== Vitis vinifera VIT_04s0023g02280, Salicylate carboxymethyltransferase ==

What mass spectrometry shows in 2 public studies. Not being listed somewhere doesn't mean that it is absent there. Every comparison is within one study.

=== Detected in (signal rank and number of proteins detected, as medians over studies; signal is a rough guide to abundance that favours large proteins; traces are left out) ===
• leaf petiole — no. 1100 of 3900 (1 study)
• leaf petiole (Vitis vinifera with Grapevine red blotch virus) — no. 1500 of 4000 (1 study)

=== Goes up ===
• berry mesocarp of Niagara Rosada grapevine | veraison vs pre-veraison | 3.4x (n=3)
• berry mesocarp of Niagara Rosada grapevine | post-veraison vs pre-veraison | 2.1x (n=3)

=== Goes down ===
• berry mesocarp of Niagara Rosada grapevine | post-veraison vs veraison | 1.6x (n=3)